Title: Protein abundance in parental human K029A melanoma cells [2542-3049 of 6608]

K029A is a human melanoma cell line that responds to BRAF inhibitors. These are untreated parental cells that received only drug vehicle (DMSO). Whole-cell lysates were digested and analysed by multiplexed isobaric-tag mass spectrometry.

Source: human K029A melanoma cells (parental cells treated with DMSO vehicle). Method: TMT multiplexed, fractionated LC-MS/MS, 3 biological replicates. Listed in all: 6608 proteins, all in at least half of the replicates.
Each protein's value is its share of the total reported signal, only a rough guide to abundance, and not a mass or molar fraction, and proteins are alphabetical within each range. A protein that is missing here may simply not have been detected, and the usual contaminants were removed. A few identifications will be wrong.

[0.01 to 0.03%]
A0A1W2PP11 Presenilin-associated rhomboid-like protein, mitochondrial
AAAS
AASDHPPT
ABCB8
ABCC4
ABHD12
ABHD14A-ACY1
ABHD2
ACAA2
ACACB
ACBD5
ACBD6
ACTR10
ADAM17
ADGRG1
ADPRS
ADSL
ADSS2
AEBP2
AGRN
AHCYL1
AKT3
ALDH16A1
ALKBH2
ANAPC10
ANAPC2
ANKRD52
ANO10
AP1G2
AP5Z1
APEX1
APPL2
ARF6
ARFIP1
ARHGEF11
ARL1
ARL6IP5
ARMC1
ARMT1
ARPC5L
ASAP1
ATAD1
ATAD2
ATE1
ATG9A
ATPAF1
B3GLCT
BAX
BCAT2
BCCIP
BCL2L2
BRCA1
BRD3
C11orf96
C17orf75
C5orf22
C6orf89
CAMLG
CAPN2
CASK
CBS
CBX4
CCNB2
CD9
CDC6
CENPE
CEP170B
CEP55
CEP97
CHCHD2
CHD1L
CHD3
CHEK1
CHLSN
CHN2
CHURC1-FNTB
CIAPIN1
CIZ1
CLIP2
CLTA
CLYBL
CMTR1
CNN2
CNOT9
CNST
COG7
COMMD3-BMI1
COMMD4
COQ5
COQ8B
COX7A2L
CPNE2
CPSF4
CPT1A
CRLF3
CSRP1
CSTF2
CTBP2
CTCF
CTR9
CTSH
CUL4A
CWF19L1
CWF19L2
CXXC1
CYB5R1
CYTH3
DALRD3
DAP3
DARS2
DBR1
DCTPP1
DDX49
DHTKD1
DHX34
DIAPH2
DICER1
DNAJC17
DNAJC21
DNPEP
DOCK10
DOCK4
DPP7
DPP9
DPYSL5
DYNLL1
DYNLT1
E9PCH4 Rap guanine nucleotide exchange factor 6
ECI1
EDC4
EDF1
EFHD2
EHMT1
ELF1
ELOC
ELP2
EMSY
ENOPH1
ENTPD1
EP400
EPG5
EPHA2
ERCC2
ESCO2
EXO1
EXOSC7
EXOSC8
EXOSC9
FAHD1
FAM114A1
FAM118B
FARSA
FHIP2A
FKBP8
FLYWCH2
FN3K
FNDC3B
FOCAD
FUNDC2
GAB2
GALE
GALM
GCFC2
GEMIN4
GGA1
GLO1
GLYR1
GNAS
GNB1L
GNE
GNL1
GOLIM4
GOLPH3
GPAA1
GPM6B
GPR161
GPS1
GRAMD4
GSK3B
GSTM1
GSTM2
GSTM4
GTF2B
GTF2F1
GTF2H1
HACL1
HARS2
HDAC1
HDGFL2
HDGFRP3
HIRIP3
HMBS
HMGA1
HPCAL1
HPRT1
HPS5
HSDL1
HSPA12A
HSPB8
HSPG2
IDI1
IGBP1
INCENP
INF2
INTS14
IP6K1
IPO8
ISY1
ITGAV
IWS1
KDELR1
KDSR
KIAA0319L
KIF3A
KIF3B
KIN
KLHL7
KNSTRN
KPNA3
KRI1
KRR1
LAMC1
LARP4
LIMD1
LMO7
LNPEP
LRP4
MACROH2A2
MALT1
MANF
MAP4K3
MAP7D3
MAPK3
MASTL
MED12
MED23
MEPCE
METTL13
METTL2B
MICAL2
MINPP1
MIX23
MKLN1
MMAB
MOGS
MRPL22
MRPL3
MRPL42
MRPL47
MRPL58
MRPS31
MRPS5
MTIF2
MTUS1
MVK
MYO19
MYO1G
NAA10
NARS2
NAV1
NCK1
NCOA3
NCOA6
NCOA7
NDRG3
NDUFB11
NDUFB5
NDUFS3
NDUFV3
NEK4
NFIC
NFKB2
NFRKB
NFX1
NFXL1
NGLY1
NIF3L1
NLN
NMD3
NOL10
NPAT
NR4A3
NT5DC2
NUDT21
NUF2
NUFIP1
NUP188
NUTF2
OBI1
OBSL1
ORC3
OTUD4
OXSR1
PAAF1
PAIP1
PAK4
PANK4
PARD6G
PARP14
PCLAF
PCMT1
PCNT
PCYT2
PDCL3
PDHB
PDK3
PDLIM7
PDRG1
PDXP
PFDN1
PFKFB3
PHACTR4
PHC3
PICALM
PITHD1
PITPNA
PKN1
PLXNB2
POFUT2
POGLUT2
POLR1B
POLR2G
POLR3D
PPA2
PPIH
PPIP5K2
PPP1R9B
PRDM2
PRDX3
PRDX5
PRKACA
PRKACB
PRKCI
PRPS1
PRXL2B
PSMB1
PSMB2
PSMD4
PTAR1
PTBP1
PTGES3
PTP4A2
PTPN2
PTRHD1
PUS7L
PWP1
QRICH1
QRSL1
RAB43
RAB4A
RABGEF1
RABGGTB
RAD23A
RAD54L2
RARS2
RAVER2
RBBP5
RBIS
RBM12B
RBM22
RDH14
REEP5
RIOK1
RIOK2
RIOX2
RLBP1
RMDN3
RNASEH2B
RNASEL
RPL14
RPL38
RPRD1B
RPS6KC1
RPS7
RPUSD2
RRAGB
SAMHD1
SAP130
SAR1B
SDE2
SEC23B
SEC24B
SEL1L
SERPINB6
SETDB1
SFXN1
SH3PXD2A
SHPK
SKIC8
SLC17A5
SLC25A13
SLC25A17
SLC25A19
SLC25A22
SLC26A6
SLC4A1AP
SMG9
SNRPC
SNTB1
SNX18
SNX2
SP3
SPAG1
SPARC
SPC25
SPOUT1
SRA1
SRCAP
SRPK2
SRPRA
SRSF10
SRSF4
SSBP1
SSR4
STAM2
STAT2
STEAP1B
STK11IP
STRN4
STT3B
STX18
STXBP2
STXBP6
SUMO2
SUN1
SUN2
SUPT4H1
SURF6
SYK
SYNE3
SYTL4
TACC3
TAF10
TAPBP
TBC1D24
TBC1D5
TBL1X
TCF12
TCIRG1
TGS1
TLE3
TLE4
TLK2
TMA7
TMEM131
TMEM181
TMEM223
TMOD3
TMTC3
TNS3
TRAPPC12
TRIOBP
TRIR
TRNT1
TRUB1
TSC2
TTK
TUBB
TUBB4A
TUBB4B
TUBGCP5
UAP1
UBE2K
UBE2S
UBE2T
UBQLN1
UBQLN4
UBR7
UBXN7
UCKL1
UHRF1
UQCRQ
USP16
USP34
USP4
UTP15
VPS16
VPS33A
VPS36
VPS41
VPS50
WASHC2A
WASL
WDR3
WDR48
WDR55
WDR81
WEE1
WNK2
XIAP
XPO6
YARS2
YEATS2
YES1
YTHDC2
YY1
ZFC3H1
ZFPL1
ZNF106
ZNF318
ZNF687
ZNF706
ZNF800
ZNF827
ZNHIT6
ZPR1
ZW10
ZYX